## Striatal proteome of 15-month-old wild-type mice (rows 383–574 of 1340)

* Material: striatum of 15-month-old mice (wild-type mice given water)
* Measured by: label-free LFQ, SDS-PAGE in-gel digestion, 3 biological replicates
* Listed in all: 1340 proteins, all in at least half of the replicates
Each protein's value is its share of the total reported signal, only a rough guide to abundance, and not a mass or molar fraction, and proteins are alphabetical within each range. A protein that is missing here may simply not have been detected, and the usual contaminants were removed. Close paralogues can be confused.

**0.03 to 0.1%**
gene,accession,protein name
Clta,O08585,Clathrin light chain A
Nckap1,P28660,Nck-associated protein 1
Syngap1,F6SEU4,Ras/Rap GTPase-activating protein SynGAP
Tcp1,P11983,T-complex protein 1 subunit alpha

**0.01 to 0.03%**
gene,protein id,protein name
Aak1,Q3UHJ0,AP2-associated protein kinase 1
Abi1,B7ZCU2,Abl interactor 1
Acaa2,Q8BWT1,"3-ketoacyl-CoA thiolase, mitochondrial"
Acot13,Q9CQR4,Acyl-coenzyme A thioesterase 13
Actn4,P57780,Alpha-actinin-4
Actr1a,P61164,Alpha-centractin
Adcy5,P84309,Adenylate cyclase type 5
Add2,Q9QYB8,Beta-adducin
Ahcyl1,Q80SW1,S-adenosylhomocysteine hydrolase-like protein 1
Ak3,Q9WTP7,"GTP:AMP phosphotransferase AK3, mitochondrial"
Alcam,Q61490,CD166 antigen
Aldh1a1,P24549,Aldehyde dehydrogenase 1A1
Aldh2,P47738,"Aldehyde dehydrogenase, mitochondrial"
Aldh6a1,Q9EQ20,"Methylmalonate-semialdehyde/malonate-semialdehyde dehydrogenase [acylating], mitochondrial"
Anxa5,P48036,Annexin A5
Anxa6,Q99JX6,Annexin
Ap2s1,P62743,AP-2 complex subunit sigma
Apoe,P08226,Apolipoprotein E
Atp5f1d,Q9D3D9,"ATP synthase F(1) complex subunit delta, mitochondrial"
Atp5mf,P56135,"ATP synthase F(0) complex subunit f, mitochondrial"
Atp6v1g2,Q9WTT4,V-type proton ATPase subunit G 2
Cacna2d1,O08532,Voltage-dependent calcium channel subunit alpha-2/delta-1
Camk4,P08414,Calcium/calmodulin-dependent protein kinase type IV
Canx,P35564,Calnexin
Cap2,Q9CYT6,Adenylyl cyclase-associated protein 2
Cbr3,Q8K354,Carbonyl reductase [NADPH] 3
Cct4,P80315,T-complex protein 1 subunit delta
Cct6a,P80317,T-complex protein 1 subunit zeta
Cct7,P80313,T-complex protein 1 subunit eta
Cd81,P35762,CD81 antigen
Chchd3,Q9CRB9,MICOS complex subunit Mic19
Chchd6,Q91VN4,MICOS complex subunit Mic25
Cltb,Q6IRU5,Clathrin light chain B
Cnrip1,Q5M8N0,CB1 cannabinoid receptor-interacting protein 1
Cntnap1,O54991,Contactin-associated protein 1
Coro1c,Q9WUM4,Coronin-1C
Cotl1,Q9CQI6,Coactosin-like protein
Cox5a,P12787,"Cytochrome c oxidase subunit 5A, mitochondrial"
Cox6a1,P43024,"Cytochrome c oxidase subunit 6A1, mitochondrial"
Cplx2,P84086,Complexin-2
Cryab,P23927,Alpha-crystallin B chain
Csnk2a1,Q60737,Casein kinase II subunit alpha
Csrp1,P97315,Cysteine and glycine-rich protein 1
Ctbp1,O88712,C-terminal-binding protein 1
Ctnna2,Q61301,Catenin alpha-2
Ctnnb1,Q02248,Catenin beta-1
Cttn,Q60598,Src substrate cortactin
Cyb5b,Q9CQX2,Cytochrome b5 type B
Cyrib,Q921M7,CYFIP-related Rac1 interactor B
Dbn1,Q9QXS6,Drebrin
Dctn1,O08788,Dynactin subunit 1
Dctn2,Q99KJ8,Dynactin subunit 2
Dlg2,Q91XM9,Disks large homolog 2
Dmtn,Q9WV69,Dematin
Dmxl2,Q8BPN8,DmX-like protein 2
Dnajc6,Q80TZ3,Auxilin
Dnm3,Q8BZ98,Dynamin-3
Dpp6,Q9Z218,A-type potassium channel modulatory protein DPP6
Dync1li1,Q8R1Q8,Cytoplasmic dynein 1 light intermediate chain 1
Dynll2,Q9D0M5,"Dynein light chain 2, cytoplasmic"
Echs1,Q8BH95,"Enoyl-CoA hydratase, mitochondrial"
Eef1g,Q9D8N0,Elongation factor 1-gamma
Ehd3,Q9QXY6,EH domain-containing protein 3
Eif4a2,P10630,Eukaryotic initiation factor 4A-II
Eif5a/Eif5a2,P63242,Eukaryotic translation initiation factor 5A-1
Epb41l2,O70318,Band 4.1-like protein 2
Esd,Q9R0P3,S-formylglutathione hydrolase
Etfb,Q9DCW4,Electron transfer flavoprotein subunit beta
Fabp5,Q05816,Fatty acid-binding protein 5
Fbxl16,A2RT62,F-box/LRR-repeat protein 16
Fkbp1a,P26883,Peptidyl-prolyl cis-trans isomerase FKBP1A
Gad2,P48320,Glutamate decarboxylase 2
Gfap,P03995,Glial fibrillary acidic protein
Gmfb,Q9CQI3,Glia maturation factor beta
Gnal,Q8CGK7,Guanine nucleotide-binding protein G(olf) subunit alpha
Gnb5,P62881,Guanine nucleotide-binding protein subunit beta-5
Gpd1,P13707,"Glycerol-3-phosphate dehydrogenase [NAD(+)], cytoplasmic"
Gpd2,Q64521,"Glycerol-3-phosphate dehydrogenase, mitochondrial"
Grb2,Q60631,Growth factor receptor-bound protein 2
Gsk3b,Q9WV60,Glycogen synthase kinase-3 beta
H1-2,P15864,Histone H1.2
Hagh,Q99KB8,"Hydroxyacylglutathione hydrolase, mitochondrial"
Hapln1,Q9QUP5,Hyaluronan and proteoglycan link protein 1
Hdhd2,Q3UGR5,Haloacid dehalogenase-like hydrolase domain-containing protein 2
Hnrnpc,Q9Z204,Heterogeneous nuclear ribonucleoproteins C1/C2
Hnrnpd,Q60668,Heterogeneous nuclear ribonucleoprotein D0
Hnrnph1,O35737,Heterogeneous nuclear ribonucleoprotein H
Hnrnpl,Q3UMT7,RRM domain-containing protein
Hnrnpu,Q8VEK3,Heterogeneous nuclear ribonucleoprotein U
Hras,Q61411,GTPase HRas
Hspa4l,P48722,Heat shock 70 kDa protein 4L
Hspe1,Q64433,"10 kDa heat shock protein, mitochondrial"
Idh1,O88844,Isocitrate dehydrogenase [NADP] cytoplasmic
Idh2,P54071,"Isocitrate dehydrogenase [NADP], mitochondrial"
Igsf8,Q8R366,Immunoglobulin superfamily member 8
Impa1,O55023,Inositol monophosphatase 1
Kif5c,P28738,Kinesin heavy chain isoform 5C
Kpnb1,P70168,Importin subunit beta-1
L1cam,P11627,Neural cell adhesion molecule L1
Lasp1,Q61792,LIM and SH3 domain protein 1
Letm1,Q9Z2I0,Mitochondrial proton/calcium exchanger protein
Lgalsl,Q8VED9,Galectin-related protein
Lin7a,Q8JZS0,Protein lin-7 homolog A
Ly6h,Q9WUC3,Lymphocyte antigen 6H
Mapre2,Q8R001,Microtubule-associated protein RP/EB family member 2
Mapre3,Q6PER3,Microtubule-associated protein RP/EB family member 3
Matr3,Q8K310,Matrin-3
Mtch2,Q791V5,Mitochondrial carrier homolog 2
Napa,Q9DB05,Alpha-soluble NSF attachment protein
Ndufa13,Q9ERS2,NADH dehydrogenase [ubiquinone] 1 alpha subcomplex subunit 13
Ndufa6,Q9CQZ5,NADH dehydrogenase [ubiquinone] 1 alpha subcomplex subunit 6
Ndufa7,Q9Z1P6,NADH dehydrogenase [ubiquinone] 1 alpha subcomplex subunit 7
Ndufb7,Q9CR61,NADH dehydrogenase [ubiquinone] 1 beta subcomplex subunit 7
Ndufb8,Q9D6J5,"NADH dehydrogenase [ubiquinone] 1 beta subcomplex subunit 8, mitochondrial"
Ndufb9,Q9CQJ8,NADH dehydrogenase [ubiquinone] 1 beta subcomplex subunit 9
Ndufs4,Q9CXZ1,"NADH dehydrogenase [ubiquinone] iron-sulfur protein 4, mitochondrial"
Ndufv2,Q9D6J6,"NADH dehydrogenase [ubiquinone] flavoprotein 2, mitochondrial"
Necap1,Q9CR95,Adaptin ear-binding coat-associated protein 1
Nme2,Q01768,Nucleoside diphosphate kinase B
Nrcam,Q810U4,Neuronal cell adhesion molecule
Nrgn,P60761,Neurogranin
Nsfl1c,Q9CZ44,NSFL1 cofactor p47
Ntm,Q99PJ0,Neurotrimin
Nudt3,Q9JI46,Diphosphoinositol polyphosphate phosphohydrolase 1
Ola1,Q9CZ30,Obg-like ATPase 1
Omg,Q63912,Oligodendrocyte-myelin glycoprotein
Opcml,Q6DFY2,Opioid binding protein/cell adhesion molecule-like
Oxr1,Q4KMM3,Oxidation resistance protein 1
P4hb,P09103,Protein disulfide-isomerase
Pafah1b1,P63005,Platelet-activating factor acetylhydrolase IB subunit beta
Pafah1b2,Q61206,Platelet-activating factor acetylhydrolase IB subunit alpha2
Pak1,O88643,Serine/threonine-protein kinase PAK 1
Pcbp1,P60335,Poly(rC)-binding protein 1
Pclo,Q9QYX7,Protein piccolo
Pfkl,P12382,"ATP-dependent 6-phosphofructokinase, liver type"
Pgm1,Q9D0F9,Phosphoglucomutase-1
Pgrmc1,O55022,Membrane-associated progesterone receptor component 1
Phgdh,Q61753,D-3-phosphoglycerate dehydrogenase
Pip5k1c,O70161,Phosphatidylinositol 4-phosphate 5-kinase type-1 gamma
Ppa1,Q9D819,Inorganic pyrophosphatase
Ppid,Q9CR16,Peptidyl-prolyl cis-trans isomerase D
Ppp1ca,P62137,Serine/threonine-protein phosphatase PP1-alpha catalytic subunit
Ppp1r9a,H3BKQ7,"Protein phosphatase 1, regulatory subunit 9A"
Ppp3r1,Q63810,Calcineurin subunit B type 1
Prkcg,P63318,Protein kinase C gamma type
Psat1,Q99K85,Phosphoserine aminotransferase
Psma1,Q9R1P4,Proteasome subunit alpha type-1
Psma2,P49722,Proteasome subunit alpha type-2
Psma3,O70435,Proteasome subunit alpha type-3
Psma5,Q9Z2U1,Proteasome subunit alpha type-5
Psma6,Q9QUM9,Proteasome subunit alpha type-6
Psma7,Q9Z2U0,Proteasome subunit alpha type-7
Ptges3,Q9R0Q7,Prostaglandin E synthase 3
Ptms,Q66JR8,Ptms protein
Ptpa,P58389,Serine/threonine-protein phosphatase 2A activator
Ptprz1,B9EKR1,Receptor-type tyrosine-protein phosphatase zeta
Rala,P63321,Ras-related protein Ral-A
Rap2b,P61226,Ras-related protein Rap-2b
Reep5,Q9CQG4,Receptor expression-enhancing protein
Rph3a,P47708,Rabphilin-3A
Rps10,P63325,Small ribosomal subunit protein eS10
Rps13,P62301,Small ribosomal subunit protein uS15
Rps18,P62270,Small ribosomal subunit protein uS13
Rps3a,P97351,Small ribosomal subunit protein eS1
Rtn3,Q9ES97,Reticulon-3
Sars1,P26638,"Serine--tRNA ligase, cytoplasmic"
Septin6,Q9R1T4,Septin-6
Sfpq,Q8VIJ6,"Splicing factor, proline- and glutamine-rich"
Sh3glb2,Q8R3V5,Endophilin-B2
Shank3,Q4ACU6,SH3 and multiple ankyrin repeat domains protein 3
Slc17a7,Q3TXX4,Vesicular glutamate transporter 1
Slc3a2,P10852,Amino acid transporter heavy chain SLC3A2
Slc8a2,Q8K596,Sodium/calcium exchanger 2
Spr,Q64105,Sepiapterin reductase
Srcin1,Q9QWI6,SRC kinase signaling inhibitor 1
St13,Q99L47,Hsc70-interacting protein
Strn4,P58404,Striatin-4
Sv2b,Q8BG39,Synaptic vesicle glycoprotein 2B
Syngr3,Q8R191,Synaptogyrin-3
Synpo,Q8CC35,Synaptopodin
Th,P24529,Tyrosine 3-monooxygenase
Tpm1,G5E8R0,"Tropomyosin 1, alpha"
Ube2l3,P68037,Ubiquitin-conjugating enzyme E2 L3
Uqcrb,Q9D855,Cytochrome b-c1 complex subunit 7
Vps35,Q9EQH3,Vacuolar protein sorting-associated protein 35
Wasf1,Q8R5H6,Actin-binding protein WASF1
Wdr1,O88342,WD repeat-containing protein 1
Wdr7,Q920I9,WD repeat-containing protein 7